Title: SCCPDH – Saccharopine dehydrogenase-like oxidoreductase, Homo sapiens (entries 1 to 253 of 1013)

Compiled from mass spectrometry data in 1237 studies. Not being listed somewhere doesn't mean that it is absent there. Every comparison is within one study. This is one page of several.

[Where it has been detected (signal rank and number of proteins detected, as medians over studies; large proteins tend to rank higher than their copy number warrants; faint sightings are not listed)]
  sperm  no. 93 of 2600 (9 studies, middle half 57 to 180)
  bile duct  no. 160 of 4600 (1 study)
  primary hepatocytes  no. 220 of 4900 (3 studies, 180 to 240)
  AML blasts  no. 290 of 5800 (2 studies, 260 to 320)
  urinary bladder  no. 210 of 3100 (2 studies, 29 to 400)
  adrenal medulla  no. 200 of 2400 (1 study)
  differentiated neurons  no. 240 of 3200 (1 study)
  gastric tumor tissue  no. 170 of 1500 (1 study)
  CHP-212 cells  no. 200 of 1900 (1 study)
  medulloblastoma tumor  no. 420 of 8300 (1 study)
  semen  no. 210 of 1800 (1 study)
  adrenal gland  no. 420 of 6300 (3 studies, 320 to 710)
  OVSAHO cells  no. 380 of 5000 (1 study)
  AML cells  no. 430 of 6000 (3 studies, 280 to 1200)
  PEO1 cells  no. 450 of 6300 (1 study)
  brainstem  no. 380 of 4000 (1 study)
  peripheral blood AML blasts  no. 440 of 5500 (1 study)
  right ventricle myocardium  no. 320 of 2600 (1 study)
  skull bone marrow  no. 410 of 4300 (1 study)
  liver  no. 430 of 4700 (21 studies, middle half 380 to 580)
  peripheral blood leukemia cells  no. 480 of 5600 (3 studies, 330 to 740)
  acute myeloid leukemia cells  no. 440 of 4300 (1 study)
  CD34+ bone marrow cells  no. 430 of 4100 (1 study)
  medulloblastoma  no. 600 of 7700 (2 studies, 400 to 800)
  mature monocyte-derived dendritic cells (Homo sapiens with human herpesvirus 2)  no. 430 of 3800 (1 study)
  temporal cortex  no. 490 of 4800 (2 studies, 410 to 570)
  hepatocytes  no. 420 of 3500 (7 studies, 250 to 730)
  brain organoids (Homo sapiens with Oropouche virus)  no. 520 of 5200 (1 study)
  vestibular schwannoma  no. 170 of 530 (1 study)
  prostate cancer organoids  no. 640 of 7100 (1 study)
  adipocytes  no. 470 of 3700 (2 studies, 330 to 610)
  pelvis  no. 580 of 5400 (1 study)
  hepatocyte spheroids  no. 440 of 3200 (3 studies, 280 to 530)
  mature monocyte-derived dendritic cells  no. 480 of 3800 (1 study)
  occipital artery  no. 510 of 4200 (1 study)
  2-cell embryo  no. 620 of 6100 (1 study)
  placenta barrier model  no. 660 of 7000 (1 study)
  testis  no. 490 of 3900 (2 studies, 470 to 520)
  leukemic stem/progenitor cells  no. 700 of 7800 (1 study)
  bone marrow  no. 500 of 3800 (2 studies, 400 to 600)
  glioma stem cells  no. 680 of 7000 (3 studies, 520 to 1900)
  iPSC-derived endothelial cells  no. 670 of 6700 (1 study)
  mobilized peripheral blood CD34+ cells  no. 750 of 8300 (1 study)
  cerebral cortex  no. 620 of 5500 (5 studies, 280 to 1000)
  HEK293T cells (Homo sapiens with Severe acute respiratory syndrome coronavirus 2)  no. 620 of 5200 (1 study)
  vertebra  no. 670 of 5700 (1 study)
  Huh1 cells  no. 690 of 5900 (2 studies, 610 to 760)
  trigeminal ganglion  no. 430 of 2300 (1 study)
  lung adenocarcinoma cells  no. 760 of 7100 (2 studies, 720 to 810)
  blood  no. 530 of 3400 (1 study)
  iPSC-derived astrocytes  no. 750 of 6800 (4 studies, 590 to 1100)
  monocyte-derived mature dendritic cells (Homo sapiens with Human alphaherpesvirus 2)  no. 570 of 3900 (1 study)
  dentate gyrus  no. 640 of 4900 (1 study)
  OV231 cells  no. 780 of 7200 (1 study)
  RH36 cells  no. 600 of 4300 (1 study)
  germinal vesicle oocytes  no. 720 of 6000 (1 study)
  TT cells  no. 840 of 8100 (1 study)
  substantia nigra  no. 530 of 3200 (4 studies, 300 to 670)
  iPSC-derived midbrain dopaminergic neurons  no. 770 of 6800 (2 studies, 570 to 980)
  left ventricle myocardium  no. 500 of 2700 (2 studies, 300 to 690)
  peripheral blood leukocytes  no. 600 of 4100 (1 study)
  left ventricle  no. 680 of 5000 (5 studies, 540 to 1200)
  liver metastasis  no. 810 of 7000 (1 study)
  oocytes  no. 430 of 1900 (1 study)
  blood outgrowth endothelial cells  no. 900 of 8300 (1 study)
  pelvis bone marrow  no. 730 of 5500 (1 study)
  left atrium  no. 720 of 5300 (1 study)
  neural stem cells  no. 910 of 8400 (2 studies, 840 to 990)
  nasal epithelium ALI culture (Homo sapiens with Severe acute respiratory syndrome coronavirus 2)  no. 660 of 4300 (1 study)
  myospheres  no. 500 of 2500 (1 study)
  lung endothelial cells  no. 930 of 8500 (1 study)
  retinal pigment epithelium  no. 860 of 7100 (1 study)
  H441 cells  no. 890 of 7600 (3 studies, 830 to 1200)
  kidney endothelial cells  no. 940 of 8500 (1 study)
  right atrium  no. 750 of 5200 (2 studies, 640 to 850)
  nasal epithelium ALI culture  no. 680 of 4300 (1 study)
  interventricular septum  no. 760 of 5400 (1 study)
  PSN1 cells  no. 980 of 8900 (1 study)
  brain endothelial cells  no. 960 of 8500 (1 study)
  thyroid gland  no. 660 of 4000 (3 studies, 650 to 1000)
  seminal plasma  no. 290 of 780 (1 study)
  rectal cancer  no. 660 of 4000 (1 study)
  iPSC-derived dopaminergic neurons  no. 980 of 8800 (1 study)
  temporal artery  no. 680 of 4200 (1 study)
  liver endothelial cells  no. 980 of 8400 (1 study)
  induced neurons  no. 820 of 5900 (5 studies, 69 to 2400)
  bone marrow stromal stem cells  no. 660 of 3700 (1 study)
  3D bone model  no. 630 of 3300 (1 study)
  CaOV3 cells  no. 770 of 5000 (1 study)
  Huh7 cells (Homo sapiens with Severe acute respiratory syndrome coronavirus 2)  no. 960 of 7600 (1 study)
  hippocampal graft (Homo sapiens with Mus musculus)  no. 960 of 7600 (1 study)
  A2780 cells  no. 950 of 7300 (3 studies, 840 to 1300)
  intestinal epithelial cell monolayers  no. 820 of 5500 (1 study)
  hCMEC/D3 cells  no. 820 of 5500 (2 studies, 340 to 1300)
  thoracic aorta  no. 920 of 6800 (1 study)
  22Rv1 cells  no. 860 of 6000 (5 studies, 850 to 1300)
  cardiac endothelial cells  no. 1000 of 8400 (1 study)
  Huh7 cells (Homo sapiens with Dengue virus)  no. 480 of 1800 (1 study)
  prostate tumor orthograft (Homo sapiens with Mus musculus)  no. 620 of 3000 (1 study)
  CD34+ hematopoietic stem/progenitor cells  no. 950 of 7000 (1 study)
  iPSC-derived macrophages  no. 760 of 4500 (4 studies, 480 to 980)
  craniopharyngioma  no. 690 of 3600 (1 study)
  ovarian carcinoma  no. 770 of 4400 (1 study)
  NCI-H660 cells  no. 1100 of 9500 (1 study)
  KURAMOCHI cells  no. 830 of 5100 (1 study)
  LGG275 astrocytoma cells  no. 860 of 5300 (1 study)
  HepaRG cells  no. 550 of 2200 (3 studies, 420 to 640)
  Kasumi-1 cells  no. 850 of 5200 (2 studies, 730 to 970)
  premotor cortex  no. 720 of 3700 (1 study)
  NB1 cells  no. 1100 of 8300 (2 studies, 610 to 1600)
  low-grade serous ovarian cancer cells  no. 690 of 3400 (1 study)
  motor cortex  no. 660 of 3000 (1 study)
  frontal cortex  no. 740 of 3900 (4 studies, 480 to 2200)
  stem cell-derived cardiomyocyte aggregates  no. 750 of 4000 (1 study)
  pancreatic cancer cell lines  no. 710 of 3500 (1 study)
  iPSC-derived cardioids  no. 810 of 4600 (1 study)
  JHOC-5 cells  no. 990 of 6900 (2 studies, 860 to 1100)
  SK-MEL-2 cells  no. 980 of 6600 (1 study)
  parietal cortex  no. 730 of 3700 (1 study)
  kidney tubules  no. 850 of 5000 (1 study)
  brain  no. 830 of 4700 (5 studies, 430 to 1200)
  cancer-associated fibroblasts  no. 1000 of 6700 (2 studies, 990 to 1000)
  CHLA-266 cells  no. 640 of 2700 (1 study)
  metastatic pancreatic ductal adenocarcinoma tumor  no. 1000 of 7000 (1 study)
  OECM-1 cells  no. 1000 of 6700 (1 study)
  liver spheroids  no. 750 of 3700 (2 studies, 350 to 1100)
  heart left ventricle  no. 810 of 4300 (4 studies, 460 to 1100)
  differentiated neural progenitor cells  no. 950 of 5900 (1 study)
  endothelial colony forming cells  no. 1100 of 8300 (1 study)
  small airway  no. 640 of 2600 (1 study)
  cerebellum  no. 760 of 3700 (5 studies, 350 to 1200)
  monocyte-derived mature dendritic cells  no. 780 of 3900 (1 study)
  VCaP cells  no. 1000 of 6300 (2 studies, 870 to 1100)
  heart  no. 750 of 3500 (4 studies, 500 to 1000)
  neuroepithelial stem cells  no. 720 of 3200 (1 study)
  BE(2)-C cells  no. 1100 of 7400 (1 study)
  ES-2 cells  no. 880 of 4800 (1 study)
  ME-1 cells  no. 960 of 5800 (1 study)
  high-grade glioma  no. 750 of 3500 (2 studies, 470 to 1000)
  bone marrow mesenchymal stromal cells  no. 890 of 4800 (2 studies, 580 to 1200)
  OCI-AML2 cells  no. 930 of 5200 (2 studies, 820 to 1000)
  glioblastoma tumor  no. 720 of 3100 (1 study)
  PNT1A cells  no. 930 of 5300 (1 study)
  HL-60 cells  no. 940 of 5400 (5 studies, 320 to 1600)
  prefrontal cortex  no. 920 of 5000 (2 studies, 730 to 1100)
  ML-2 cells  no. 1000 of 5800 (1 study)
  MNT-1 cells  no. 1000 of 5800 (2 studies, 830 to 1200)
  paraganglioma  no. 770 of 3500 (1 study)
  cortical organoids  no. 930 of 4900 (4 studies, 730 to 1300)
  skull  no. 870 of 4200 (2 studies, 610 to 1100)
  proximal tubular epithelial cells  no. 1100 of 6400 (1 study)
  H1299 cells  no. 1100 of 7300 (3 studies, 800 to 2000)
  patient-derived glioblastoma cells  no. 860 of 4100 (1 study)
  SH-SY5Y cells  no. 1200 of 7300 (14 studies, middle half 860 to 1700)
  DKFZ-BT66 cells  no. 1000 of 5700 (1 study)
  NB4 cells  no. 950 of 4900 (2 studies, 790 to 1100)
  vertebra bone marrow  no. 1000 of 5400 (1 study)
  blood neutrophils  no. 850 of 4000 (7 studies, 710 to 1100)
  cerebellar cortex  no. 530 of 1500 (1 study)
  HUVEC  no. 1100 of 6500 (5 studies, 600 to 1600)
  prostate  no. 940 of 4700 (2 studies, 700 to 1200)
  SK-N-SH cells  no. 790 of 3300 (1 study)
  PC-3 cells  no. 1000 of 5800 (10 studies, middle half 890 to 1100)
  soleus muscle  no. 940 of 4700 (2 studies, 540 to 1300)
  RD cells  no. 1200 of 7700 (2 studies, 1000 to 1400)
  Huh7 cells  no. 1100 of 6900 (11 studies, middle half 810 to 1500)
  breast tumor  no. 870 of 3900 (6 studies, 250 to 1300)
  HSMM-C3 cells  no. 900 of 4100 (1 study)
  cardiac microtissue  no. 800 of 3300 (1 study)
  occipital cortex  no. 870 of 3800 (1 study)
  iPSC-derived microglia  no. 1100 of 6500 (3 studies, 410 to 1500)
  pheochromocytoma cells  no. 850 of 3600 (1 study)
  H460 cells  no. 980 of 4800 (2 studies, 590 to 1400)
  SKM-1 cells  no. 1100 of 6000 (1 study)
  HD-MB03 cells  no. 940 of 4300 (2 studies, 890 to 1000)
  HFF-1 cells (Homo sapiens with Human betaherpesvirus 5)  no. 1000 of 5100 (1 study)
  microglia  no. 1200 of 7200 (1 study)
  Capan-2 cells  no. 870 of 3700 (2 studies, 540 to 1200)
  granulosa cells  no. 910 of 4000 (4 studies, 810 to 970)
  EA.hy926 cells  no. 1300 of 7900 (2 studies, 1200 to 1300)
  HepG2 cells  no. 1100 of 6000 (20 studies, middle half 870 to 1500)
  OVCAR-3 cells  no. 1400 of 8700 (2 studies, 940 to 1800)
  iPSC-derived cardiomyocytes  no. 990 of 4600 (8 studies, middle half 670 to 1200)
  cultured adipocytes  no. 1100 of 6000 (1 study)
  pancreatic tumor epithelium  no. 820 of 3200 (1 study)
  SK-N-SH cells (Homo sapiens with Japanese encephalitis virus)  no. 830 of 3200 (1 study)
  epithelial cells  no. 790 of 2900 (1 study)
  metastatic tumor  no. 670 of 2100 (1 study)
  amygdala  no. 620 of 1700 (1 study)
  THP-1 macrophages (Homo sapiens with Vaccinia virus)  no. 1300 of 7200 (1 study)
  AGS cells  no. 1100 of 5300 (3 studies, 1000 to 1200)
  entorhinal cortex  no. 1000 of 4800 (1 study)
  OCI-AML5 cells  no. 1200 of 5900 (1 study)
  RMG-1 cells  no. 760 of 2500 (1 study)
  SK-N-SH cells (Homo sapiens with West Nile virus)  no. 860 of 3200 (1 study)
  retina  no. 970 of 4100 (2 studies, 900 to 1000)
  Calu-3 cells  no. 1300 of 7400 (2 studies, 1200 to 1400)
  Merkel cell carcinoma xenograft tumor (Homo sapiens with Mus musculus)  no. 1600 of 11000 (1 study)
  neural progenitor cells  no. 1200 of 6500 (4 studies, 1000 to 1600)
  blood platelets  no. 780 of 2600 (4 studies, 540 to 2000)
  low-grade serous ovarian carcinoma cell lines  no. 1100 of 5500 (1 study)
  Huh7 cells (Homo sapiens with Zika virus)  no. 650 of 1800 (1 study)
  platelets  no. 880 of 3300 (6 studies, 500 to 1400)
  skeletal muscle  no. 710 of 2100 (17 studies, middle half 610 to 820)
  hepatic stellate cells  no. 1200 of 6400 (1 study)
  SNU-423 cells  no. 1200 of 6600 (1 study)
  enteroids  no. 1200 of 6300 (1 study)
  white matter  no. 780 of 2600 (5 studies, 590 to 940)
  patient-derived tumoroids  no. 1300 of 6600 (1 study)
  subcutaneous adipose tissue  no. 970 of 3900 (3 studies, 630 to 1100)
  gingival fibroblasts (Homo sapiens with Human alphaherpesvirus 1)  no. 1100 of 5200 (1 study)
  air-liquid interface bronchial epithelial cultures (Homo sapiens with Rhinovirus C)  no. 680 of 1900 (1 study)
  ReN-derived astrocytes  no. 750 of 2300 (1 study)
  Huh7 cells (Homo sapiens with MERS coronavirus)  no. 1300 of 6900 (1 study)
  DAOY cells  no. 1200 of 5900 (2 studies, 1100 to 1300)
  iPSC-derived podocytes  no. 910 of 3400 (1 study)
  SNU-387 cells  no. 1200 of 6300 (2 studies, 960 to 1500)
  skeletal muscle myotubes  no. 920 of 3400 (2 studies, 640 to 1200)
  ventricular zone  no. 800 of 2600 (1 study)
  KG-1 cells  no. 1200 of 6000 (1 study)
  aortic smooth muscle cells  no. 1100 of 5300 (1 study)
  HFF-1 cells  no. 1200 of 5400 (3 studies, 1000 to 1500)
  DU145 cells  no. 1300 of 6200 (2 studies, 1100 to 1400)
  monocytes (Homo sapiens with Zika virus)  no. 850 of 2800 (1 study)
  colon goblet cells  no. 1300 of 6800 (1 study)
  HFE145 cells  no. 780 of 2400 (1 study)
  SF188 cells  no. 840 of 2800 (1 study)
  trophectoderm stem cells  no. 880 of 3000 (1 study)
  medulla oblongata  no. 870 of 2900 (1 study)
  ovarian tumor  no. 1400 of 7300 (3 studies, 470 to 1500)
  cerebral organoids  no. 1200 of 5700 (8 studies, middle half 950 to 1700)
  monocyte-derived macrophages  no. 1100 of 5000 (8 studies, middle half 980 to 1500)
  A549 cells (Homo sapiens with Human adenovirus C serotype 5)  no. 1200 of 5600 (1 study)
  skeletal muscle fibers  no. 760 of 2200 (7 studies, 340 to 2100)
  RS4;11 cells  no. 1200 of 5800 (1 study)
  exocrine pancreas  no. 1200 of 5800 (2 studies, 1000 to 1500)
  THP-1 cells (Homo sapiens with Semliki Forest virus)  no. 1100 of 4900 (1 study)
  COR-L24 cells  no. 1500 of 8500 (1 study)
  type 1 skeletal muscle fibers  no. 710 of 1900 (1 study)
  HEL cells  no. 1200 of 5500 (1 study)
  cancer cell lines  no. 1400 of 6900 (2 studies, 1200 to 1600)
  pancreatic β-like cell spheroids  no. 800 of 2400 (1 study)
  hepatocyte-like cells  no. 950 of 3300 (1 study)
  KGN cells  no. 1100 of 4100 (3 studies, 900 to 1800)
  THP-1 cells  no. 1100 of 4600 (18 studies, middle half 970 to 1400)
  jejunal enterocytes  no. 1300 of 6200 (1 study)
  SW1463 cells  no. 1500 of 8600 (1 study)
  synovial fibroblasts  no. 1300 of 6000 (1 study)
  U251 cells  no. 1200 of 5400 (3 studies, 700 to 1800)
  urothelial tumor cells  no. 1000 of 3700 (1 study)
  lung tumor  no. 1200 of 4700 (5 studies, 730 to 1600)
  bone marrow stromal cells  no. 900 of 2800 (2 studies, 850 to 950)
  glioblastoma cells  no. 1200 of 4800 (6 studies, 780 to 1500)